**Rattus norvegicus Cacna1s (Voltage-dependent L-type calcium channel subunit alpha-1S)**

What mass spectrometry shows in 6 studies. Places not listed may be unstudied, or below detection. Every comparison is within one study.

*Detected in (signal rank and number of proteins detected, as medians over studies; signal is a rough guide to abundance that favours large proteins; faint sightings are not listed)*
  skeletal muscle; rank 500 of 2600 (2 studies, 480 to 520)
  plantaris muscle; rank 400 of 1100 (1 study)
  lung; rank 940 of 2700 (1 study)
  muscle; rank 710 of 1400 (1 study)
  testis; rank 1400 of 2900 (2 studies, 930 to 1900)
  kidney; rank 1600 of 2800 (2 studies, 1600 to 1700)
  brain; rank 1900 of 2800 (1 study)

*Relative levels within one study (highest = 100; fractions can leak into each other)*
  skeletal muscle 100, testis 43, lung 34, kidney 13, down to brain 4
  skeletal muscle 100

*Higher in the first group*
  1 day of differentiation vs undifferentiated myoblasts — membrane-enriched fraction of rat L6 myoblast cell line differentiated into myotubes — 1.5x (n=3)
  3 days of differentiation vs undifferentiated myoblasts — membrane-enriched fraction of rat L6 myoblast cell line differentiated into myotubes — 2.9x (n=3)
  7-day myotubes vs undifferentiated myoblasts — membrane-enriched fraction of rat L6 myoblast cell line differentiated into myotubes — 4.3x (n=3)

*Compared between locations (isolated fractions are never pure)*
  kidney vs lung — Rattus norvegicus — 2.5x lower (n=8, technical repeats)
  skeletal muscle vs liver, both fresh frozen — Rattus norvegicus — 3.3x higher (n=4)
  skeletal muscle vs heart — Rattus norvegicus — 10x higher (n=8, technical repeats)
  leg muscle vs kidney — Rattus norvegicus — quantified only in leg muscle (n=4)

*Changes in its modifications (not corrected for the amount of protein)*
  S393 phosphorylation (Q02485): hyperosmotic stress vs untreated — differentiated rat L6 myotubes — 2.2x higher (n=3)